**CSTF3 – Cleavage stimulation factor subunit 3 in Bos taurus**

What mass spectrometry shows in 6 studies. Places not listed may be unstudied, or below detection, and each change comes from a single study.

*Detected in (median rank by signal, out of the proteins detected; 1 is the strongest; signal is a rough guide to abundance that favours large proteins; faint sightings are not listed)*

  myoblasts [no. 1500 of 4800 (1 study)]
  blastocyst [no. 970 of 2000 (1 study)]
  MDBK cells [no. 1300 of 3100 (1 study)]
  MDBK cells (Bos taurus with Caprine alphaherpesvirus 1) [no. 1300 of 3100 (1 study)]
  granulosa cells [no. 2300 of 4100 (1 study)]
  arcuate nucleus [no. 2500 of 4300 (1 study)]

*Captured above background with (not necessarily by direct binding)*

  anti-alpha4s pull-down vs OX8 control antibody pull-down [immunoprecipitates from bovine testis]: 17-fold (n=4)